== BT_1659 Fructose-bisphosphate aldolase class I, Bacteroides thetaiotaomicron [Q8A766] ==

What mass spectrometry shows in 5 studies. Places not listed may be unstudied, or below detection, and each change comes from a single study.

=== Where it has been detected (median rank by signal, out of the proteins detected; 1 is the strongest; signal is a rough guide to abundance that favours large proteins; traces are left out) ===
cultured cells (Bacteroides thetaiotaomicron with Agathobacter rectalis) | #90 of 2000 (1 study)
cultured cells | #160 of 1900 (4 studies, 25 to 270)

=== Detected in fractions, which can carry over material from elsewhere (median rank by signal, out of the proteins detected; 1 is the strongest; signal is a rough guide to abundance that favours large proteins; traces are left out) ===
cultured cells, membranes | #900 of 3200 (1 study)

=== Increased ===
co-culture with Agathobacter rectalis vs mono-culture — Bacteroides thetaiotaomicron grown anaerobically in mGAM medium — 1.6-fold (n=4)
BT1221 (G6PDH) deletion vs wild type — whole cells of Bacteroides thetaiotaomicron VPI-5482 — 4-fold (n=6)
rokA (glucokinase) deletion vs wild type — whole cells of Bacteroides thetaiotaomicron VPI-5482 — 3.5-fold (n=5)
rokA deletion in ppGpp0 background vs ppGpp0 alone — whole cells of Bacteroides thetaiotaomicron VPI-5482 — 1.8-fold (n=6)

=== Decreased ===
ppGpp0 in rokA deletion vs rokA deletion alone — whole cells of Bacteroides thetaiotaomicron VPI-5482 — 1.8-fold (n=5)